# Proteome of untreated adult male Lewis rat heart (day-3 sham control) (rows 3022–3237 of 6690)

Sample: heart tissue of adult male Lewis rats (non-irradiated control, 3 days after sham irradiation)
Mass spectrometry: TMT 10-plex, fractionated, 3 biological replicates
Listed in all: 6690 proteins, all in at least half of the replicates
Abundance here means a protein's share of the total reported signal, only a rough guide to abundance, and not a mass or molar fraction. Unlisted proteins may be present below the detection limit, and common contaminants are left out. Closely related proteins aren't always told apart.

| rank | symbol | accession | protein | share (ppm) |
| --- | --- | --- | --- | --- |
| 3022 | Wasf2 | Q5FWU0 | WAS protein family, member 2 | 41 |
| 3023 | Stmn1 | P13668 | Stathmin | 41 |
| 3024 | Prnp | P13852 | Major prion protein | 41 |
| 3025 | Lims2 | A0A0G2KAE1 | LIM and senescent cell antigen-like-containing domain protein | 41 |
| 3026 | Fam45a | F1LNS2 | Family with sequence similarity 45, member A | 41 |
| 3027 | Ric8a | Q80ZG1 | Chaperone Ric-8A | 41 |
| 3028 | Bag5 | Q5QJC9 | BAG family molecular chaperone regulator 5 | 41 |
| 3029 | Rbm8a | Q27W01 | RNA-binding protein 8A | 41 |
| 3030 | Rnf207 | D4A306 | Ring finger protein 207 | 41 |
| 3031 | Nherf1 | Q9JJ19 | Na(+)/H(+) exchange regulatory cofactor NHE-RF1 | 41 |
| 3032 | Supt6h | F1LR36 | Transcription elongation factor spt6 | 41 |
| 3033 | Plekhm2 | D4A932 | Pleckstrin homology and RUN domain-containing M2 | 41 |
| 3034 | Magi1 | A0A0G2JZE4 | Membrane-associated guanylate kinase, WW and PDZ domain-containing protein 1 | 41 |
| 3035 | Chkb | O54783 | Choline/ethanolamine kinase | 41 |
| 3036 | Cyp4b1 | P15129 | Cytochrome P450 4B1 | 41 |
| 3037 | Scn4b | Q7M730 | Sodium channel regulatory subunit beta-4 | 41 |
| 3038 | Trio | A0A1P0PBZ6 | Triple functional domain protein | 41 |
| 3039 | Mrc2 | F1LMA7 | C-type mannose receptor 2 | 41 |
| 3040 | Stx4 | Q08850 | Syntaxin-4 | 41 |
| 3041 | Pdxk | G3V647 | Pyridoxal kinase | 41 |
| 3042 | Ppig | G3V6Y9 | Peptidyl-prolyl cis-trans isomerase G | 41 |
| 3043 | Atox1 | Q9WUC4 | Copper transport protein ATOX1 | 41 |
| 3044 | Mlf2 | D3ZPN3 | Myeloid leukemia factor 2 | 41 |
| 3045 | Dynlrb1 | P62628 | Dynein light chain roadblock-type 1 | 41 |
| 3046 | Ythdc2 | D3ZIV8 | YTH domain-containing 2 | 41 |
| 3047 | St3gal5 | Q68G12 | Lactosylceramide alpha-2,3-sialyltransferase | 41 |
| 3048 | Sin3a | A0A0G2K3H5 | SIN3 transcription regulator family member A | 41 |
| 3049 | Elac2 | G3V6F5 | ElaC homolog 2 (E. coli) | 41 |
| 3050 | Alas1 | P13195 | 5-aminolevulinate synthase, non-specific, mitochondrial | 41 |
| 3051 | Gpsm1 | Q9R080 | G-protein-signaling modulator 1 | 41 |
| 3052 | Mtrex | D4AE49 | Mtr4 exosome RNA helicase | 41 |
| 3053 | Coq2 | Q499N4 | 4-hydroxybenzoate polyprenyltransferase, mitochondrial | 41 |
| 3054 | Ube2k | D3ZXS8 | Huntingtin interacting protein 2 (Predicted), isoform CRA_a | 41 |
| 3055 | Sympk | A0A0G2K1E5 | Symplekin | 41 |
| 3056 | Dcps | Q5EBD4 | Dcps protein | 41 |
| 3057 | LOC317456 | Q6TXI6 | LRRGT00013 | 41 |
| 3058 | Cst3 | P14841 | Cystatin-C | 41 |
| 3059 | Otud4 | F1M7Q7 | OTU deubiquitinase 4 | 41 |
| 3060 | Wipi2 | Q6AY57 | WD repeat domain phosphoinositide-interacting protein 2 | 41 |
| 3061 | Fkbp9 | Q66H94 | Peptidyl-prolyl cis-trans isomerase FKBP9 | 41 |
| 3062 | Timm29 | D3ZEG8 | Translocase of inner mitochondrial membrane 29 | 41 |
| 3063 | RT1.A3(0) | O02938 | Mature alpha chain of major histocompatibility complex class I antigen | 41 |
| 3064 | Tial1 | Q5BJN3 | Tia1 cytotoxic granule-associated RNA-binding protein-like 1 | 41 |
| 3065 | Rtn2 | Q6WN19 | Reticulon-2 | 41 |
| 3066 | Mrpl42 | B5DEP4 | 28S ribosomal protein L42, mitochondrial | 41 |
| 3067 | Abhd12 | Q6AYT7 | Lysophosphatidylserine lipase ABHD12 | 41 |
| 3068 | Ina | P23565 | Alpha-internexin | 41 |
| 3069 | Rnf214 | D4A3V4 | Ring finger protein 214 | 41 |
| 3070 | Sh3bgrl3 | B2RZ27 | SH3 domain-binding glutamic acid-rich-like protein 3 | 41 |
| 3071 | Fam120c | A0A1W2Q678 | Family with sequence similarity 120 member C | 41 |
| 3072 | Rwdd1 | Q99ND9 | RWD domain-containing protein 1 | 40 |
| 3073 | Ttc7b | B5DFB4 | Tetratricopeptide repeat domain 7B (Predicted) | 40 |
| 3074 | Nemf | A0A0G2K9F2 | Ribosome quality control complex subunit NEMF | 40 |
| 3075 | Hint3 | F1M9G8 | Histidine triad nucleotide-binding protein 3 | 40 |
| 3076 | Ubqln1 | A0A140TAI1 | Ubiquilin 1, isoform CRA_a | 40 |
| 3077 | Gpx7 | D3ZQI1 | Glutathione peroxidase | 40 |
| 3078 | Oas1a | G3V9A4 | 2'-5'-oligoadenylate synthase 1A | 40 |
| 3079 | Usp25 | D4ACD3 | Ubiquitin specific protease 25 (Predicted) | 40 |
| 3080 | Lmod3 | D4A871 | Leiomodin 3 | 40 |
| 3081 | Gnb2 | Q45QL6 | Guanine nucleotide binding protein beta 2 | 40 |
| 3082 | Slc7a5 | Q63016 | Large neutral amino acids transporter small subunit 1 | 40 |
| 3083 | Arhgap35 | P81128 | Rho GTPase-activating protein 35 | 40 |
| 3084 | Cc2d1a | Q66HA5 | Coiled-coil and C2 domain-containing protein 1A | 40 |
| 3085 | Mtpn | P62775 | Myotrophin | 40 |
| 3086 | Sptbn2 | F1MA36 | Spectrin beta chain | 40 |
| 3087 | Coq8b | Q6AY19 | Atypical kinase COQ8B, mitochondrial | 40 |
| 3088 | Mrrf | Q5RKI9 | Ribosome-recycling factor, mitochondrial | 40 |
| 3089 | Zfp37 | O88553 | Zinc finger protein 37 | 40 |
| 3090 | Itgb3 | Q8R2H2 | Integrin beta-3 | 40 |
| 3091 | Ctsa | Q6AYS3 | Carboxypeptidase | 40 |
| 3092 | Pbdc1 | G3V6C3 | Polysaccharide biosynthesis domain-containing 1 | 40 |
| 3093 | Eif3k | A0A0G2JU77 | Eukaryotic translation initiation factor 3 subunit K | 40 |
| 3094 | Scyl1 | Q5M9F8 | N-terminal kinase-like protein | 40 |
| 3095 | Poglut3 | Q566E5 | Protein O-glucosyltransferase 3 | 40 |
| 3096 | Fmnl1 | A0A0G2JYU6 | Formin-like 1 | 40 |
| 3097 | Stk39 | A0A0G2K007 | STE20/SPS1-related proline-alanine-rich protein kinase | 40 |
| 3098 | Tmem120a | Q5HZE2 | Transmembrane protein 120A | 40 |
| 3099 | Chid1 | A0JPQ9 | Chitinase domain-containing protein 1 | 40 |
| 3100 | Trim16 | D3ZW47 | Tripartite motif-containing 16 | 40 |
| 3101 | Acsl5 | Q6IN15 | Acyl-CoA synthetase long-chain family member 5, isoform CRA_a | 40 |
| 3102 | Vps28 | B5DEN9 | Vacuolar protein sorting-associated protein 28 homolog | 40 |
| 3103 | Pithd1 | D4ABS5 | PITH domain-containing 1 | 40 |
| 3104 | Inpp1 | Q5RJK6 | Inositol polyphosphate-1-phosphatase | 40 |
| 3105 | Smpd1 | Q5XIA6 | Sphingomyelin phosphodiesterase | 40 |
| 3106 | Uba5 | Q5M7A4 | Ubiquitin-like modifier-activating enzyme 5 | 40 |
| 3107 | Mios | D3Z9C0 | Meiosis regulator for oocyte development | 40 |
| 3108 | Akap8 | Q63014 | A-kinase anchor protein 8 | 40 |
| 3109 | Osbpl9 | F1LRE5 | Oxysterol-binding protein | 40 |
| 3110 | A0A0G2KAB3 | A0A0G2KAB3 | Uncharacterized protein | 40 |
| 3111 | Atg3 | Q6AZ50 | Ubiquitin-like-conjugating enzyme ATG3 | 40 |
| 3112 | Tm9sf2 | Q66HG5 | Transmembrane 9 superfamily member 2 | 40 |
| 3113 | Mydgf | M0R3V4 | Myeloid-derived growth factor | 40 |
| 3114 | Tsc2 | D3ZLW4 | Tuberin | 40 |
| 3115 | Slc25a29 | Q5HZE0 | Mitochondrial basic amino acids transporter | 40 |
| 3116 | Nudt3 | Q566C7 | Diphosphoinositol polyphosphate phosphohydrolase 1 | 40 |
| 3117 | Atp2b2 | P11506 | Plasma membrane calcium-transporting ATPase 2 | 40 |
| 3118 | Herc2 | A0A0G2JUC9 | HECT and RLD domain-containing E3 ubiquitin protein ligase 2 | 40 |
| 3119 | L1cam | Q05695 | Neural cell adhesion molecule L1 | 39 |
| 3120 | Arhgef15 | A0A0G2JTU0 | Rho guanine nucleotide exchange factor 15 | 39 |
| 3121 | Smarca4 | Q8K1P7 | SWI/SNF-related matrix-associated actin-dependent regulator of chromatin subfamily A member 4 | 39 |
| 3122 | Xk | Q3B7L3 | XK-related protein | 39 |
| 3123 | Fut8 | Q6EV76 | Alpha-(1,6)-fucosyltransferase | 39 |
| 3124 | Pdzd8 | D3ZXY2 | PDZ domain containing 8 (Predicted) | 39 |
| 3125 | Palldl1 | Q5M7W2 | Similar to palladin CGI-151 protein | 39 |
| 3126 | Ctcf | A0A0H2UHP0 | CCCTC-binding factor, isoform CRA_a | 39 |
| 3127 | Kdm1a | B3STT9 | Neuroprotective protein 3 | 39 |
| 3128 | Armh3 | D3ZZE3 | Chromosome 1 open reading frame, human C10orf76 | 39 |
| 3129 | Lyrm9 | B2RZD7 | LYR motif-containing protein 9 | 39 |
| 3130 | M0RBI3 | M0RBI3 | Uncharacterized protein | 39 |
| 3131 | Hddc2 | D3ZKT8 | HD domain containing 2 (Predicted), isoform CRA_b | 39 |
| 3132 | Pbrm1 | D3ZT52 | Polybromo 1 | 39 |
| 3133 | Tulp3 | F1M656 | Tubby-like protein | 39 |
| 3134 | Hnrnpll | D4A3E1 | Heterogeneous nuclear ribonucleoprotein L-like | 39 |
| 3135 | Tsc1 | Q9Z136 | Hamartin | 39 |
| 3136 | Thbd | O35370 | Thrombomodulin | 39 |
| 3137 | LOC100912604 | Q99MI5 | Spermidine synthase | 39 |
| 3138 | Trappc12 | D3ZE49 | Trafficking protein particle complex 12 | 39 |
| 3139 | Cul4b | D3ZK73 | Cullin 4B | 39 |
| 3140 | Col4a3bp | D4ACN6 | Collagen type IV alpha 3-binding protein | 39 |
| 3141 | Lzic | Q5PQN7 | Protein LZIC | 39 |
| 3142 | Rap1b | Q62636 | Ras-related protein Rap-1b | 39 |
| 3143 | Map1lc3a | Q6XVN8 | Microtubule-associated protein 1 light chain 3 alpha | 39 |
| 3144 | Rsl1d1l1 | M0RCH8 | Ribosomal L1 domain-containing 1-like 1 | 39 |
| 3145 | Rb1cc1 | D3ZHK4 | RB1-inducible coiled-coil 1 | 39 |
| 3146 | Pfkfb2 | Q9JJH5 | 6-phosphofructo-2-kinase/fructose-2,6-bisphosphatase 2 | 39 |
| 3147 | Snx4 | E9PU13 | Sorting nexin 4 | 39 |
| 3148 | Rbck1 | Q6P7C9 | RanBP-type and C3HC4-type zinc finger containing 1 | 39 |
| 3149 | Mrps17 | D3ZTR1 | Mitochondrial ribosomal protein S17 | 39 |
| 3150 | Strip1 | G3V8E2 | Striatin-interacting protein 1 | 39 |
| 3151 | Nbeal1 | F1M6V0 | Neurobeachin-like 1 | 39 |
| 3152 | Snx18 | D3ZZ38 | Sorting nexin | 39 |
| 3153 | Dhrs7b | Q5RJY4 | Dehydrogenase/reductase SDR family member 7B | 39 |
| 3154 | Ampd2 | Q02356 | AMP deaminase 2 | 39 |
| 3155 | S100a1 | P35467 | Protein S100-A1 | 39 |
| 3156 | Akap11 | A0A0G2JZI9 | A-kinase anchor protein 11 | 39 |
| 3157 | Slc38a3 | Q9JHZ9 | Sodium-coupled neutral amino acid transporter 3 | 39 |
| 3158 | Clcc1 | A0A140TAF5 | Chloride channel CLIC-like 1, isoform CRA_c | 39 |
| 3159 | Ccs | A0A0G2JSZ9 | Copper chaperone for superoxide dismutase | 39 |
| 3160 | Pex11b | Q4KM24 | Peroxisomal biogenesis factor 11 beta | 38 |
| 3161 | Nsun4 | D4A099 | NOL1/NOP2/Sun domain family, member 4 (Predicted) | 38 |
| 3162 | Fbln1 | D3ZQ25 | Fibulin-1 | 38 |
| 3163 | Cep135 | D3ZI35 | Centrosomal protein 135 | 38 |
| 3164 | Cdk16 | Q68G39 | Cyclin-dependent kinase 16 | 38 |
| 3165 | Cpne1 | D4A1R8 | Copine-1 | 38 |
| 3166 | Ncoa5 | D3ZEI6 | Nuclear receptor coactivator 5 | 38 |
| 3167 | Elp2 | Q496Z0 | Elongator complex protein 2 | 38 |
| 3168 | Arhgef10l | M0RAV6 | Rho guanine nucleotide exchange factor 10-like protein | 38 |
| 3169 | Apoc2 | G3V8D4 | Apolipoprotein C-II | 38 |
| 3170 | Spcs3 | D3ZF12 | Signal peptidase complex subunit 3 | 38 |
| 3171 | Upp1 | Q499V1 | Uridine phosphorylase | 38 |
| 3172 | Ralgapa2 | P86411 | Ral GTPase-activating protein subunit alpha-2 | 38 |
| 3173 | Tbc1d17 | B1H264 | TBC1 domain family, member 17 | 38 |
| 3174 | Mcl1 | Q9Z1P3 | Induced myeloid leukemia cell differentiation protein Mcl-1 homolog | 38 |
| 3175 | Fyn | Q62844 | Tyrosine-protein kinase Fyn | 38 |
| 3176 | Slc25a32 | B2GV53 | Slc25a32 protein | 38 |
| 3177 | Ppp1r2 | P50411 | Protein phosphatase inhibitor 2 | 38 |
| 3178 | Ylpm1 | A0A0G2JYQ3 | YLP motif-containing protein 1 | 38 |
| 3179 | Mrpl54 | D3Z9K2 | Mitochondrial ribosomal protein L54 | 38 |
| 3180 | Calcoco1 | Q66HR5 | Calcium-binding and coiled-coil domain-containing protein 1 | 38 |
| 3181 | Pard3b | F1LW22 | Par-3 family cell polarity regulator beta | 38 |
| 3182 | Ipo4 | D4A2D7 | Importin 4 | 38 |
| 3183 | Dynll1 | P63170 | Dynein light chain 1, cytoplasmic | 38 |
| 3184 | Elmod2 | D3ZNV6 | ELMO domain-containing 2 | 38 |
| 3185 | Hypk | F1M8A5 | Huntingtin-interacting protein K | 38 |
| 3186 | Eepd1 | Q5XI74 | Endonuclease/exonuclease/phosphatase family domain-containing protein 1 | 38 |
| 3187 | Ppp2r5d | F1MAA3 | Serine/threonine-protein phosphatase 2A 56 kDa regulatory subunit | 38 |
| 3188 | Nudt5 | A0A140TAD1 | ADP-sugar pyrophosphatase | 38 |
| 3189 | Rpl9 | Q6P9U5 | Ribosomal protein L9 | 38 |
| 3190 | Ctsh | A0A0G2K8H6 | Pro-cathepsin H | 38 |
| 3191 | Maob | P19643 | Amine oxidase [flavin-containing] B | 38 |
| 3192 | Synrg | Q9JKC9 | Synergin gamma | 38 |
| 3193 | Gkap1 | Q5XIG5 | G kinase-anchoring protein 1 | 38 |
| 3194 | Sptlc2 | Q3B7D2 | Serine palmitoyltransferase 2 | 38 |
| 3195 | Arse | Q32KK0 | Arylsulfatase E | 38 |
| 3196 | Rgs6 | A0A0G2JUG4 | Regulator of G-protein-signaling 6 | 38 |
| 3197 | RGD1309779 | D3ZSK9 | Similar to ENSANGP00000021391 | 38 |
| 3198 | Igbp1 | O08836 | Immunoglobulin-binding protein 1 | 37 |
| 3199 | Plod1 | D3ZQ74 | Procollagen-lysine, 2-oxoglutarate 5-dioxygenase 1 | 37 |
| 3200 | Ctnnbl1 | Q4V8K2 | Beta-catenin-like protein 1 | 37 |
| 3201 | Numb | Q3MUI1 | Numb | 37 |
| 3202 | Gnb4 | O35353 | Guanine nucleotide-binding protein subunit beta-4 | 37 |
| 3203 | Patl1 | B5DF93 | Protein PAT1 homolog 1 | 37 |
| 3204 | Pik3r4 | P0C0R5 | Phosphoinositide 3-kinase regulatory subunit 4 | 37 |
| 3205 | Txndc12 | B0BN97 | Txndc12 protein | 37 |
| 3206 | F9 | P16296 | Coagulation factor IX | 37 |
| 3207 | Selenop | P25236 | Selenoprotein P | 37 |
| 3208 | Efnb3 | G3V7D4 | Ephrin B3 | 37 |
| 3209 | Lonp2 | B2GUU4 | Lon protease homolog 2, peroxisomal | 37 |
| 3210 | Golm1 | D4AEL2 | Golgi membrane protein 1 | 37 |
| 3211 | Pnkd | D3ZXB0 | Paroxysmal nonkinesigenic dyskinesia | 37 |
| 3212 | Lgals3bp | O70513 | Galectin-3-binding protein | 37 |
| 3213 | Wdr5 | Q498M4 | WD repeat-containing protein 5 | 37 |
| 3214 | G4 | Q6MG51 | Uncharacterized protein C6orf47 homolog | 37 |
| 3215 | Sdf4 | A0A0G2JSR9 | 45 kDa calcium-binding protein | 37 |
| 3216 | Ehd3 | Q8R491 | EH domain-containing protein 3 | 37 |
| 3217 | Usp28 | A0A140TAA0 | Ubiquitin carboxyl-terminal hydrolase 28 | 37 |
| 3218 | Ltn1 | F1M9Q3 | Listerin E3 ubiquitin protein ligase 1 | 37 |
| 3219 | Ddx18 | Q5XHY0 | RNA helicase | 37 |
| 3220 | Cpeb2 | G8EXB8 | Cytoplasmic polyadenylation element binding protein 2 isoform b | 37 |
| 3221 | Pex6 | P54777 | Peroxisomal ATPase PEX6 | 37 |
| 3222 | Mknk1 | A0A0G2K3K7 | MAP kinase-interacting serine/threonine-protein kinase 1 | 37 |
| 3223 | Sdhaf2 | Q5RJQ7 | Succinate dehydrogenase assembly factor 2, mitochondrial | 37 |
| 3224 | Fyttd1 | Q7TQ84 | UAP56-interacting factor | 37 |
| 3225 | Tmem182 | D3ZZT3 | Transmembrane protein 182 | 37 |
| 3226 | Q8VI65 | Q8VI65 | Beta II spectrin-short isoform | 37 |
| 3227 | Sat2 | D3Z9J8 | Spermidine/spermine N1-acetyl transferase 2 (Predicted), isoform CRA_a | 37 |
| 3228 | Adcy6 | A0A0G2K429 | Adenylate cyclase | 37 |
| 3229 | Farp1 | F1LYQ8 | FERM, ARHGEF and pleckstrin domain-containing protein 1 | 37 |
| 3230 | Taz | Q4KLG6 | Tafazzin | 37 |
| 3231 | Apoc3 | A0A0G2K8Q1 | Apolipoprotein C-III | 37 |
| 3232 | Coro1a | Q91ZN1 | Coronin-1A | 37 |
| 3233 | Mettl17 | D3Z930 | Methyltransferase-like 17 | 37 |
| 3234 | Focad | F1LU27 | Focadhesin | 37 |
| 3235 | Ctbs | Q01460 | Di-N-acetylchitobiase | 37 |
| 3236 | Wipf3 | Q9Z0G8 | WAS/WASL-interacting protein family member 3 | 37 |
| 3237 | Trak2 | A0A0G2K434 | Trafficking kinesin-binding protein 2 | 37 |